**Eukaryotic translation initiation factor 4 gamma 2 (EIF4G2) in Canis lupus**

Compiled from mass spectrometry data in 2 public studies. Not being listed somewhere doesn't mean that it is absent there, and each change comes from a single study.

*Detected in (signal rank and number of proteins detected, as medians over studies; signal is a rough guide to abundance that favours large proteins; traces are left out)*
• MDCK cells (Canis lupus familiaris with Influenza A virus): #380 of 1300 (1 study)
• SI-6 cells (Canis lupus familiaris with Influenza A virus): #390 of 1300 (1 study)
• mammary tumor: #1200 of 2000 (1 study)